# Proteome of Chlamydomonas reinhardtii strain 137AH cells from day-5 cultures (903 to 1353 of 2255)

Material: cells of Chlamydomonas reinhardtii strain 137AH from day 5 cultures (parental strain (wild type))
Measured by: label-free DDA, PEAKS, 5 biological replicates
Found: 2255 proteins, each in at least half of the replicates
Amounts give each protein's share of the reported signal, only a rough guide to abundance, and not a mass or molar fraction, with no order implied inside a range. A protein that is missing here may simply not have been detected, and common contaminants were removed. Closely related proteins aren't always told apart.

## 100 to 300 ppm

| gene | protein name |
| --- | --- |
| ALB3.2 | Inner membrane ALBINO3-like protein 2, chloroplastic |
| CAH2 | Carbonic anhydrase 2 |
| CHLRE_01g005850v5 | Corrinoid adenosyltransferase MMAB |
| CHLRE_01g010400v5 | Uncharacterized protein |
| CHLRE_01g016528v5 | Probable bifunctional methylthioribulose-1-phosphate dehydratase/enolase-phosphatase E1 |
| CHLRE_01g035350v5 | enoyl-[acyl-carrier-protein] reductase |
| CHLRE_01g038650v5 | RRM domain-containing protein |
| CHLRE_01g047700v5 | peptidylprolyl isomerase |
| CHLRE_01g054150v5 | Thioredoxin reductase |
| CHLRE_02g076300v5 | Uroporphyrinogen decarboxylase |
| CHLRE_02g082877v5 | serine--tRNA ligase |
| CHLRE_02g086600v5 | Uncharacterized protein |
| CHLRE_02g089100v5 | Coatomer subunit delta |
| CHLRE_02g091700v5 | RIB72 protein |
| CHLRE_02g092400v5 | NTF2 domain-containing protein |
| CHLRE_02g093450v5 | fructose-bisphosphate aldolase |
| CHLRE_02g094250v5 | Mitochondrial carrier protein |
| CHLRE_02g095146v5 | Uncharacterized protein |
| CHLRE_02g108900v5 | EF-hand domain-containing protein |
| CHLRE_02g118900v5 | Metal-dependent protein hydrolase |
| CHLRE_02g141200v5 | Nicotinate-nucleotide pyrophosphorylase [carboxylating] |
| CHLRE_02g142352v5 | Aminoacyl-transfer RNA synthetases class-II family profile domain-containing protein |
| CHLRE_03g144967v5 | AAA+ ATPase domain-containing protein |
| CHLRE_03g145967v5 | tRNA-binding domain-containing protein |
| CHLRE_03g154550v5 | Pyrroline-5-carboxylate reductase |
| CHLRE_03g164000v5 | Uncharacterized protein |
| CHLRE_03g204650v5 | Mitochondrial NADH:ubiquinone oxidoreductase 13 kDa subunit |
| CHLRE_03g207700v5 | Uncharacterized protein |
| CHLRE_04g218100v5 | Uncharacterized protein |
| CHLRE_05g234700v5 | Pyruvate kinase |
| CHLRE_05g238322v5 | tryptophan--tRNA ligase |
| CHLRE_05g240300v5 | Uncharacterized protein |
| CHLRE_05g243050v5 | Thioredoxin domain-containing protein |
| CHLRE_06g263300v5 | Peroxisomal biogenesis factor 11 |
| CHLRE_06g267500v5 | Proteasome subunit beta type-3 |
| CHLRE_06g268750v5 | Malic enzyme |
| CHLRE_06g278169v5 | Uncharacterized protein |
| CHLRE_06g278188v5 | NADH dehydrogenase [ubiquinone] 1 beta subcomplex subunit 7 |
| CHLRE_06g278195v5 | Uncharacterized protein |
| CHLRE_06g278215v5 | 3-hydroxyisobutyryl-CoA hydrolase |
| CHLRE_06g278225v5 | Uncharacterized protein |
| CHLRE_06g299000v5 | Uncharacterized protein |
| CHLRE_06g306850v5 | RNA helicase |
| CHLRE_06g308350v5 | Serine/threonine-protein phosphatase |
| CHLRE_07g328150v5 | protein disulfide-isomerase |
| CHLRE_07g329650v5 | DUF924 domain-containing protein |
| CHLRE_07g335400v5 | ABC transporter domain-containing protein |
| CHLRE_07g347150v5 | Uncharacterized protein |
| CHLRE_07g349250v5 | Cupin type-2 domain-containing protein |
| CHLRE_08g361850v5 | Uncharacterized protein |
| CHLRE_08g370650v5 | Glucosamine/galactosamine-6-phosphate isomerase domain-containing protein |
| CHLRE_08g382800v5 | Uncharacterized protein |
| CHLRE_09g386200v5 | RNA-editing substrate-binding complex 6 protein domain-containing protein |
| CHLRE_09g392500v5 | BAR domain-containing protein |
| CHLRE_09g393900v5 | GTP cyclohydrolase II |
| CHLRE_09g397200v5 | Uncharacterized protein |
| CHLRE_09g402100v5 | Uncharacterized protein |
| CHLRE_09g405050v5 | Uncharacterized protein |
| CHLRE_09g405400v5 | Uncharacterized protein |
| CHLRE_09g410250v5 | Uncharacterized protein |
| CHLRE_09g414050v5 | RuvB-like helicase |
| CHLRE_09g416800v5 | Uncharacterized protein |
| CHLRE_10g461900v5 | NADP-dependent oxidoreductase domain-containing protein |
| CHLRE_11g467400v5 | Uncharacterized protein |
| CHLRE_11g467535v5 | Uncharacterized protein |
| CHLRE_11g467773v5 | Uncharacterized protein |
| CHLRE_11g467778v5 | uracil phosphoribosyltransferase |
| CHLRE_11g475850v5 | Uncharacterized protein |
| CHLRE_11g478700v5 | peptidylprolyl isomerase |
| CHLRE_11g479050v5 | peptidylprolyl isomerase |
| CHLRE_11g479250v5 | Uncharacterized protein |
| CHLRE_12g496750v5 | NADH:ubiquinone oxidoreductase subunit 8 |
| CHLRE_12g501200v5 | SKP1-like protein |
| CHLRE_12g502750v5 | Prefoldin subunit 6 |
| CHLRE_12g503550v5 | 2-C-methyl-D-erythritol 2,4-cyclodiphosphate synthase |
| CHLRE_12g510400v5 | Uncharacterized protein |
| CHLRE_12g511200v5 | NADH dehydrogenase [ubiquinone] iron-sulfur protein 5 |
| CHLRE_12g522350v5 | Tryptophan--tRNA ligase, cytoplasmic |
| CHLRE_12g534600v5 | Uncharacterized protein |
| CHLRE_12g536800v5 | Uncharacterized protein |
| CHLRE_12g549852v5 | Uncharacterized protein |
| CHLRE_12g550400v5 | Uncharacterized protein |
| CHLRE_12g555550v5 | Gelsolin-like domain-containing protein |
| CHLRE_12g556600v5 | NADP-dependent glyceraldehyde-3-phosphate dehydrogenase |
| CHLRE_12g557800v5 | Programmed cell death protein 5 |
| CHLRE_12g561500v5 | Uncharacterized protein |
| CHLRE_13g567700v5 | Histone H2A |
| CHLRE_13g573400v5 | Uncharacterized protein |
| CHLRE_13g576650v5 | Phosphoribosyl-AMP cyclohydrolase domain-containing protein |
| CHLRE_13g578650v5 | NAD(P)-binding domain-containing protein |
| CHLRE_13g587050v5 | Eukaryotic release factor 1 |
| CHLRE_14g616600v5 | G domain-containing protein |
| CHLRE_14g625400v5 | AAA+ ATPase domain-containing protein |
| CHLRE_15g643550v5 | pyridoxal 5'-phosphate synthase (glutamine hydrolyzing) |
| CHLRE_16g657650v5 | Uncharacterized protein |
| CHLRE_16g661350v5 | Rubisco LSMT substrate-binding domain-containing protein |
| CHLRE_16g665364v5 | Gliding motility related CaM kinase |
| CHLRE_16g670973v5 | Uncharacterized protein |
| CHLRE_16g679500v5 | NADH:ubiquinone oxidoreductase B8 subunit |
| CHLRE_16g679800v5 | Dienelactone hydrolase domain-containing protein |
| CHLRE_16g685573v5 | Uncharacterized protein |
| CHLRE_16g689871v5 | isoleucine--tRNA ligase |
| CHLRE_16g695100v5 | Acyl-CoA oxidase |
| CHLRE_17g698450v5 | Uncharacterized protein |
| CHLRE_17g699000v5 | Phosphate acetyltransferase |
| CHLRE_17g702900v5 | GPR1/FUN34/yaaH family protein |
| CHLRE_17g702950v5 | GPR1/FUN34/yaaH family protein |
| CHLRE_17g707900v5 | Uncharacterized protein |
| CHLRE_17g715350v5 | Arf-GAP domain-containing protein |
| CHLRE_17g719900v5 | CBM20 domain-containing protein |
| CHLRE_17g722650v5 | Uncharacterized protein |
| CHLRE_17g729150v5 | RRM domain-containing protein |
| CHLRE_18g750047v5 | Uncharacterized protein |
| CHLRE_36g759747v5 | Uncharacterized protein |
| Cre06.g252000.t1.2 |  |
| Cre07.g324200.t1.2 |  |
| Cre09.g415700.t1.2 |  |
| Cre12.g499500.t1.1 |  |
| H2A-II | Histone H2A |
| YPTC1 | GTP-binding protein YPTC1 |

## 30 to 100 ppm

| gene name | protein |
| --- | --- |
| CHLRE_01g000900v5 | Uncharacterized protein |
| CHLRE_01g001550v5 | Translation initiation factor IF-3 |
| CHLRE_01g002400v5 | Fungal lipase-type domain-containing protein |
| CHLRE_01g004000v5 | Uncharacterized protein |
| CHLRE_01g007600v5 | Chalcone-flavonone isomerase family protein |
| CHLRE_01g010832v5 | Peptidase C1A papain C-terminal domain-containing protein |
| CHLRE_01g014050v5 | C3H1-type domain-containing protein |
| CHLRE_01g015600v5 | TOG domain-containing protein |
| CHLRE_01g020350v5 | Uncharacterized protein |
| CHLRE_01g020950v5 | Ribosome biogenesis regulatory protein |
| CHLRE_01g021600v5 | RNA helicase |
| CHLRE_01g024350v5 | Transmembrane 9 superfamily member |
| CHLRE_01g025250v5 | riboflavin kinase |
| CHLRE_01g026600v5 | Uncharacterized protein |
| CHLRE_01g030850v5 | Proteasome subunit alpha type |
| CHLRE_01g034000v5 | Importin N-terminal domain-containing protein |
| CHLRE_01g038850v5 | Uncharacterized protein |
| CHLRE_01g043450v5 | Uncharacterized protein |
| CHLRE_01g048750v5 | PROP1-like PPR domain-containing protein |
| CHLRE_01g056331v5 | DJ-1/PfpI domain-containing protein |
| CHLRE_01g058886v5 | Uncharacterized protein |
| CHLRE_02g073200v5 | Threonine dehydratase |
| CHLRE_02g073700v5 | Uroporphyrinogen decarboxylase |
| CHLRE_02g077800v5 | Flagellar associated protein |
| CHLRE_02g079550v5 | Dynamin-related GTPase |
| CHLRE_02g080350v5 | Ubiquitin carboxyl-terminal hydrolase |
| CHLRE_02g080900v5 | glutaredoxin-dependent peroxiredoxin |
| CHLRE_02g083600v5 | Obg-like ATPase 1 |
| CHLRE_02g083950v5 | 30S ribosomal protein 3, chloroplastic |
| CHLRE_02g085950v5 | Uncharacterized protein |
| CHLRE_02g090150v5 | Pantoate--beta-alanine ligase |
| CHLRE_02g094100v5 | Thioredoxin domain-containing protein |
| CHLRE_02g095105v5 | Uncharacterized protein |
| CHLRE_02g097550v5 | Transcriptional regulatory protein |
| CHLRE_02g101950v5 | RRM domain-containing protein |
| CHLRE_02g105500v5 | Peptidase M20 dimerisation domain-containing protein |
| CHLRE_02g106850v5 | Uncharacterized protein |
| CHLRE_02g107150v5 | Uncharacterized protein |
| CHLRE_02g107450v5 | sulfate adenylyltransferase |
| CHLRE_02g111800v5 | Uncharacterized protein |
| CHLRE_02g141550v5 | Lon N-terminal domain-containing protein |
| CHLRE_02g142126v5 | Uncharacterized protein |
| CHLRE_02g146250v5 | cysteine desulfurase |
| CHLRE_02g147302v5 | Aminotransferase class I/classII large domain-containing protein |
| CHLRE_03g144647v5 | Uncharacterized protein |
| CHLRE_03g144847v5 | Pyruvate kinase |
| CHLRE_03g145547v5 | NADH-cytochrome b5 reductase |
| CHLRE_03g148950v5 | S1 motif domain-containing protein |
| CHLRE_03g151000v5 | Uncharacterized protein |
| CHLRE_03g151450v5 | Fe2OG dioxygenase domain-containing protein |
| CHLRE_03g153450v5 | Uncharacterized protein |
| CHLRE_03g164300v5 | Uncharacterized protein |
| CHLRE_03g164600v5 | Plasma membrane ATPase |
| CHLRE_03g164700v5 | Uncharacterized protein |
| CHLRE_03g168605v5 | Uncharacterized protein |
| CHLRE_03g169850v5 | cysteine--tRNA ligase |
| CHLRE_03g169900v5 | CR008 protein |
| CHLRE_03g171350v5 | Translocon Sec61/SecY plug domain-containing protein |
| CHLRE_03g172500v5 | Ubiquinol oxidase |
| CHLRE_03g174750v5 | Uncharacterized protein |
| CHLRE_03g177053v5 | TATA-binding protein interacting (TIP20) domain-containing protein |
| CHLRE_03g179860v5 | SAM-dependent MTase RsmB/NOP-type domain-containing protein |
| CHLRE_03g180850v5 | Protein transport protein SEC23 |
| CHLRE_03g181250v5 | NAD(P)-binding domain-containing protein |
| CHLRE_03g182800v5 | alanine--glyoxylate transaminase |
| CHLRE_03g182950v5 | RNA helicase |
| CHLRE_03g185250v5 | Starch synthase, chloroplastic/amyloplastic |
| CHLRE_03g185500v5 | Inositol hexakisphosphate and diphosphoinositol-pentakisphosphate kinase |
| CHLRE_03g185600v5 | Lipoyl-binding domain-containing protein |
| CHLRE_03g196550v5 | ABM domain-containing protein |
| CHLRE_03g196900v5 | Uncharacterized protein |
| CHLRE_03g199423v5 | Dihydroorotate dehydrogenase (quinone), mitochondrial |
| CHLRE_03g202950v5 | Calmodulin |
| CHLRE_03g206550v5 | Uncharacterized protein |
| CHLRE_04g216350v5 | NADP-dependent oxidoreductase domain-containing protein |
| CHLRE_04g216600v5 | AAA+ ATPase domain-containing protein |
| CHLRE_04g217932v5 | 50S ribosomal protein L35 |
| CHLRE_04g217955v5 | phosphoserine phosphatase |
| CHLRE_04g218150v5 | protein-serine/threonine phosphatase |
| CHLRE_04g226850v5 | Uncharacterized protein |
| CHLRE_04g229700v5 | UTP--glucose-1-phosphate uridylyltransferase |
| CHLRE_04g231124v5 | Uncharacterized protein |
| CHLRE_05g232750v5 | non-specific serine/threonine protein kinase |
| CHLRE_05g241450v5 | SRP54-type proteins GTP-binding domain-containing protein |
| CHLRE_05g241850v5 | ATP citrate synthase |
| CHLRE_05g242350v5 | P-type Ca(2+) transporter |
| CHLRE_05g244350v5 | Uncharacterized protein |
| CHLRE_05g245158v5 | ArsA/GET3 Anion-transporting ATPase-like domain-containing protein |
| CHLRE_05g247450v5 | Rhodanese domain-containing protein |
| CHLRE_05g247950v5 | Uncharacterized protein |
| CHLRE_06g249250v5 | Ribosomal protein eL8/eL30/eS12/Gadd45 domain-containing protein |
| CHLRE_06g249750v5 | Uncharacterized protein |
| CHLRE_06g250300v5 | Cytoplasmic dynein 2 heavy chain 1 |
| CHLRE_06g250950v5 | Uncharacterized protein |
| CHLRE_06g251400v5 | Uncharacterized protein |
| CHLRE_06g251450v5 | Quinolinate synthase, chloroplastic |
| CHLRE_06g256300v5 | Protein phosphatase |
| CHLRE_06g257150v5 | Uncharacterized protein |
| CHLRE_06g257850v5 | Protein phosphatase |
| CHLRE_06g259450v5 | Uncharacterized protein |
| CHLRE_06g261500v5 | GST N-terminal domain-containing protein |
| CHLRE_06g269650v5 | CBM20 domain-containing protein |
| CHLRE_06g271900v5 | EF-hand domain-containing protein |
| CHLRE_06g278117v5 | Haloacid dehalogenase |
| CHLRE_06g278239v5 | RRM domain-containing protein |
| CHLRE_06g280650v5 | Uncharacterized protein |
| CHLRE_06g280850v5 | Proteasome subunit beta |
| CHLRE_06g283800v5 | Uncharacterized protein |
| CHLRE_06g284250v5 | Chlorophyll a-b binding protein, chloroplastic |
| CHLRE_06g285150v5 | L-ascorbate peroxidase |
| CHLRE_06g294450v5 | NADP-dependent oxidoreductase domain-containing protein |
| CHLRE_06g295400v5 | Mitochondrial carrier protein |
| CHLRE_06g296250v5 | Lysine--tRNA ligase |
| CHLRE_06g296400v5 | Isovaleryl-CoA dehydrogenase, mitochondrial |
| CHLRE_06g296600v5 | Lumazine-binding domain-containing protein |
| CHLRE_06g299650v5 | ATP-dependent Clp protease proteolytic subunit |
| CHLRE_06g302750v5 | Serine-threonine kinase receptor-associated protein |
| CHLRE_06g304300v5 | Proteasome endopeptidase complex |
| CHLRE_06g307200v5 | Negatively light-regulated protein |
| CHLRE_06g307750v5 | Uncharacterized protein |
| CHLRE_06g311850v5 | Haloacid dehalogenase-like hydrolase |
| CHLRE_07g312300v5 | Uncharacterized protein |
| CHLRE_07g313450v5 | Uncharacterized protein |
| CHLRE_07g315700v5 | peptidylprolyl isomerase |
| CHLRE_07g324550v5 | Putative D-lactate dehydrogenase |
| CHLRE_07g325755v5 | YCII-related domain-containing protein |
| CHLRE_07g331750v5 | Uncharacterized protein |
| CHLRE_07g332450v5 | Thiamine pyrimidine synthase |
| CHLRE_07g334600v5 | Uncharacterized protein |
| CHLRE_07g334900v5 | Methyl-accepting transducer domain-containing protein |
| CHLRE_07g336200v5 | ubiquitinyl hydrolase 1 |
| CHLRE_07g336850v5 | Macro domain-containing protein |
| CHLRE_07g339050v5 | Uncharacterized protein |
| CHLRE_07g342350v5 | Phosphodiesterase |
| CHLRE_07g345500v5 | Uncharacterized protein |
| CHLRE_07g352350v5 | AAA+ ATPase domain-containing protein |
| CHLRE_07g352650v5 | RRM domain-containing protein |
| CHLRE_07g352800v5 | tRNA ligase phosphodiesterase domain-containing protein |
| CHLRE_08g363100v5 | Chitin-binding type-2 domain-containing protein |
| CHLRE_08g364700v5 | RRM domain-containing protein |
| CHLRE_08g368950v5 | 3-dehydroquinate synthase, chloroplastic |
| CHLRE_08g370450v5 | GrpE protein homolog |
| CHLRE_08g371450v5 | Coatomer subunit zeta |
| CHLRE_08g372800v5 | Splicing factor 3B subunit 3 |
| CHLRE_08g373450v5 | 1,4-alpha-glucan branching enzyme |
| CHLRE_08g375900v5 | Eukaryotic translation initiation factor 2A |
| CHLRE_08g376100v5 | 3'(2'),5'-bisphosphate nucleotidase 1 |
| CHLRE_08g378000v5 | DFDF domain-containing protein |
| CHLRE_08g378850v5 | ribose-phosphate diphosphokinase |
| CHLRE_08g380201v5 | Uncharacterized protein |
| CHLRE_08g382850v5 | Complex 1 LYR protein domain-containing protein |
| CHLRE_08g384900v5 | Protein kinase domain-containing protein |
| CHLRE_08g385200v5 | Small nuclear ribonucleoprotein E |
| CHLRE_09g388750v5 | SAC domain-containing protein |
| CHLRE_09g388850v5 | Calcium-transporting ATPase |
| CHLRE_09g390986v5 | Aminoacyl-transfer RNA synthetases class-II family profile domain-containing protein |
| CHLRE_09g393136v5 | ENTH domain-containing protein |
| CHLRE_09g393700v5 | Peptidase M11 gametolysin domain-containing protein |
| CHLRE_09g394102v5 | Guanylate kinase 1 |
| CHLRE_09g394251v5 | Sperm-associated antigen 6 |
| CHLRE_09g394547v5 | CBM20 domain-containing protein |
| CHLRE_09g396920v5 | Uncharacterized protein |
| CHLRE_09g397549v5 | GBF-interacting protein 1 N-terminal domain-containing protein |
| CHLRE_09g402450v5 | 26S proteasome regulatory subunit 6B homolog |
| CHLRE_09g403034v5 | Isochorismatase-like domain-containing protein |
| CHLRE_09g403900v5 | HNH nuclease domain-containing protein |
| CHLRE_09g408300v5 | Uncharacterized protein |
| CHLRE_09g408851v5 | Uncharacterized protein |
| CHLRE_09g416850v5 | Rhodanese domain-containing protein |
| CHLRE_09g417350v5 | Macrocin O-methyltransferase |
| CHLRE_10g421700v5 | Glycerol-3-phosphate dehydrogenase [NAD(+)] |
| CHLRE_10g422000v5 | tRNA (guanine(26)-N(2))-dimethyltransferase |
| CHLRE_10g429150v5 | anthranilate phosphoribosyltransferase |
| CHLRE_10g430400v5 | Ribosomal protein L37 |
| CHLRE_10g432900v5 | NADP-dependent oxidoreductase domain-containing protein |
| CHLRE_10g433100v5 | Uncharacterized protein |
| CHLRE_10g434200v5 | Uncharacterized protein |
| CHLRE_10g435850v5 | Ketopantoate reductase N-terminal domain-containing protein |
| CHLRE_10g436500v5 | Survival protein SurE-like phosphatase/nucleotidase domain-containing protein |
| CHLRE_10g439150v5 | AAA+ ATPase domain-containing protein |
| CHLRE_10g447950v5 | Uncharacterized protein |
| CHLRE_10g450400v5 | NADH:ubiquinone oxidoreductase 24 kD subunit |
| CHLRE_10g451400v5 | Molybdopterin biosynthesis protein CNX1 |
| CHLRE_10g452350v5 | Uncharacterized protein |
| CHLRE_10g455000v5 | Protein kinase domain-containing protein |
| CHLRE_10g456000v5 | NAD(P)H dehydrogenase (quinone) |
| CHLRE_10g460050v5 | Chloroplast Flu-like protein long form |
| CHLRE_10g464600v5 | EF-hand domain-containing protein |
| CHLRE_10g465550v5 | Clp R domain-containing protein |
| CHLRE_10g466500v5 | Uncharacterized protein |
| CHLRE_10g466650v5 | EF-hand domain-containing protein |
| CHLRE_11g467531v5 | Flagellar associated protein |
| CHLRE_11g467575v5 | Clp R domain-containing protein |
| CHLRE_11g467612v5 | Arsenite methyltransferase |
| CHLRE_11g467617v5 | Uncharacterized protein |
| CHLRE_11g467781v5 | ABC transporter domain-containing protein |
| CHLRE_11g474800v5 | Ornithine aminotransferase |
| CHLRE_11g475650v5 | Uncharacterized protein |
| CHLRE_11g476650v5 | pullulanase |
| CHLRE_11g478156v5 | Beta-adaptin appendage C-terminal subdomain domain-containing protein |
| CHLRE_11g480250v5 | Fungal lipase-type domain-containing protein |
| CHLRE_11g481000v5 | Protein kinase domain-containing protein |
| CHLRE_12g485550v5 | hydroxymethylglutaryl-CoA lyase |
| CHLRE_12g488850v5 | Clathrin adaptor alpha/beta/gamma-adaptin appendage Ig-like subdomain domain-containing protein |
| CHLRE_12g492350v5 | Uncharacterized protein |
| CHLRE_12g494800v5 | Uncharacterized protein |
| CHLRE_12g503300v5 | phosphoribosylaminoimidazole carboxylase |
| CHLRE_12g503650v5 | Methyltransferase type 11 domain-containing protein |
| CHLRE_12g509000v5 | Mitogen-activated protein kinase |
| CHLRE_12g510050v5 | magnesium-protoporphyrin IX monomethyl ester (oxidative) cyclase |
| CHLRE_12g512000v5 | Golgi apparatus protein 1 |
| CHLRE_12g513950v5 | Uncharacterized protein |
| CHLRE_12g518900v5 | NADP-dependent oxidoreductase domain-containing protein |
| CHLRE_12g519300v5 | Uncharacterized protein |
| CHLRE_12g520200v5 | CREG-like beta-barrel domain-containing protein |
| CHLRE_12g523200v5 | Histone-binding protein RBBP4-like N-terminal domain-containing protein |
| CHLRE_12g524400v5 | HP domain-containing protein |
| CHLRE_12g527550v5 | Uncharacterized protein |
| CHLRE_12g531550v5 | Eukaryotic translation initiation factor 2 subunit beta |
| CHLRE_12g537550v5 | Uncharacterized protein |
| CHLRE_12g538100v5 | Uncharacterized protein |
| CHLRE_12g542100v5 | Prolyl endopeptidase |
| CHLRE_12g544050v5 | RRM domain-containing protein |
| CHLRE_12g549300v5 | Putative aquaporin |
| CHLRE_12g550700v5 | phosphoribosylglycinamide formyltransferase 1 |
| CHLRE_12g551800v5 | Nudix hydrolase domain-containing protein |
| CHLRE_12g553250v5 | Phosphofructokinase domain-containing protein |
| CHLRE_12g554103v5 | Uncharacterized protein |
| CHLRE_12g555450v5 | Inositol polyphosphate multikinase |
| CHLRE_12g556250v5 | Uncharacterized protein |
| CHLRE_12g558600v5 | Uncharacterized protein |
| CHLRE_13g562450v5 | Importin N-terminal domain-containing protein |
| CHLRE_13g563150v5 | Uncharacterized protein |
| CHLRE_13g566450v5 | Protein kinase domain-containing protein |
| CHLRE_13g566700v5 | RRM domain-containing protein |
| CHLRE_13g568800v5 | Mitochondrial NADH:ubiquinone oxidoreductase 18 kDa subunit |
| CHLRE_13g569350v5 | Flavanone 4-reductase |
| CHLRE_13g570550v5 | CMP/dCMP-type deaminase domain-containing protein |
| CHLRE_13g571150v5 | Mitochondrial NADH:ubiquinone oxidoreductase 10 kDa subunit |
| CHLRE_13g576400v5 | Uncharacterized protein |
| CHLRE_13g586916v5 | Uncharacterized protein |
| CHLRE_13g603650v5 | Uncharacterized protein |
| CHLRE_13g605650v5 | Aldehyde dehydrogenase domain-containing protein |
| CHLRE_13g607050v5 | Sulfurtransferase |
| CHLRE_14g608800v5 | Chlorophyll b reductase |
| CHLRE_14g620300v5 | anthranilate synthase |
| CHLRE_14g620600v5 | Pherophorin domain-containing protein |
| CHLRE_14g621751v5 | UTP-monosaccharide-1-phosphate uridylyltransferase |
| CHLRE_14g624201v5 | Thioredoxin domain-containing protein |
| CHLRE_14g625750v5 | Uncharacterized protein |
| CHLRE_14g626200v5 | procollagen-proline 4-dioxygenase |
| CHLRE_14g627488v5 | Uncharacterized protein |
| CHLRE_14g629500v5 | Coiled-coil domain-containing protein |
| CHLRE_14g630400v5 | NADP-dependent oxidoreductase domain-containing protein |
| CHLRE_14g631600v5 | Pyrroline-5-carboxylate reductase catalytic N-terminal domain-containing protein |
| CHLRE_15g636750v5 | Glutathione S-transferase |
| CHLRE_15g637761v5 | ABC transporter domain-containing protein |
| CHLRE_15g639150v5 | Mitochondrial proton/calcium exchanger protein |
| CHLRE_15g640250v5 | 60S ribosomal export protein NMD3 |
| CHLRE_15g641000v5 | RanBD1 domain-containing protein |
| CHLRE_15g641600v5 | DUF2237 domain-containing protein |
| CHLRE_15g644051v5 | MoxR domain-containing protein |
| CHLRE_16g652100v5 | Methionine aminopeptidase 2 |
| CHLRE_16g659850v5 | Uncharacterized protein |
| CHLRE_16g659950v5 | Uncharacterized protein |
| CHLRE_16g663200v5 | cGMP-dependent protein kinase |
| CHLRE_16g664000v5 | SET domain-containing protein |
| CHLRE_16g666050v5 | Saccharopine dehydrogenase NADP binding domain-containing protein |
| CHLRE_16g666301v5 | 40S ribosomal protein S30 |
| CHLRE_16g669550v5 | cysteine-S-conjugate beta-lyase |
| CHLRE_16g670300v5 | Suppressor of forked domain-containing protein |
| CHLRE_16g671900v5 | Peptidyl-prolyl cis-trans isomerase |
| CHLRE_16g673550v5 | Methylthioribose-1-phosphate isomerase |
| CHLRE_16g673953v5 | peptidylprolyl isomerase |
| CHLRE_16g674250v5 | RRM domain-containing protein |
| CHLRE_16g674950v5 | Amine oxidase domain-containing protein |
| CHLRE_16g675450v5 | Short-chain dehydrogenase/reductase |
| CHLRE_16g675637v5 | Small ubiquitin-related modifier |
| CHLRE_16g676197v5 | 26S proteasome non-ATPase regulatory subunit 2 homolog |
| CHLRE_16g678851v5 | PsbP C-terminal domain-containing protein |
| CHLRE_16g682100v5 | Ketoreductase domain-containing protein |
| CHLRE_16g682800v5 | Uncharacterized protein |
| CHLRE_16g682900v5 | ATP-dependent Clp protease proteolytic subunit |
| CHLRE_16g683081v5 | YchJ-like middle NTF2-like domain-containing protein |
| CHLRE_16g685400v5 | Uncharacterized protein |
| CHLRE_16g687182v5 | SAM domain-containing protein |
| CHLRE_16g691450v5 | Uncharacterized protein |
| CHLRE_16g691800v5 | Flavodoxin-like domain-containing protein |
| CHLRE_16g692751v5 | Uncharacterized protein |
| CHLRE_17g697650v5 | Prolyl endopeptidase |
| CHLRE_17g706800v5 | Isochorismatase-like domain-containing protein |
| CHLRE_17g710100v5 | Ribosome biogenesis protein WDR12 homolog |
| CHLRE_17g710150v5 | AAA+ ATPase domain-containing protein |
| CHLRE_17g715750v5 | Uncharacterized protein |
| CHLRE_17g717100v5 | Protein kinase domain-containing protein |
| CHLRE_17g717800v5 | Nuclear pore protein |
| CHLRE_17g722150v5 | 3-ketoacyl-CoA synthase |
| CHLRE_17g722350v5 | Uncharacterized protein |
| CHLRE_17g723550v5 | histidinol-phosphatase |
| CHLRE_17g724350v5 | Proteasome subunit alpha type |
| CHLRE_17g725301v5 | RRM domain-containing protein |
| CHLRE_17g725350v5 | Glucosidase 2 subunit beta |
| CHLRE_17g726050v5 | Ubiquitin carboxyl-terminal hydrolase |
| CHLRE_17g727100v5 | GYF domain-containing protein |
| CHLRE_17g732300v5 | Galactokinase |
| CHLRE_17g734300v5 | AIG1-type G domain-containing protein |
| CHLRE_17g742000v5 | Uncharacterized protein |
| CHLRE_19g750847v5 | Band 7 domain-containing protein |
| CHLRE_24g755497v5 | Uncharacterized protein |
| CHLRE_26g756797v5 | Proteasome subunit beta |
| CHLRE_50g761397v5 | Pre-PUA domain-containing protein |
| Cre01.g005450.t1.2 |  |
| Cre01.g052250.t1.2 |  |
| Cre02.g113400.t1.2 |  |
| Cre03.g188800.t1.1 |  |
| Cre04.g221700.t1.2 |  |
| Cre05.g248400.t1.2 |  |
| Cre06.g252550.t1.1 |  |
| Cre06.g253350.t1.2 |  |
| Cre07.g328900.t1.2 |  |
| Cre09.g399030.t1.1 |  |
| Cre10.g439400.t1.1 |  |
| Cre13.g585301.t1.1 |  |
| Cre16.g683050.t1.1 |  |
| Cre17.g702500.t1.2 |  |
| IFT74 | Intraflagellar transport protein 74 |
| RBCS1 | Ribulose bisphosphate carboxylase small subunit, chloroplastic 1 |
| RSP1 | Flagellar radial spoke protein 1 |
| SSNA1 | Microtubule nucleation factor SSNA1 |
| YPTC5 | GTP-binding protein YPTC5 |
| YPTC6 | Ras-related protein YPTC6 |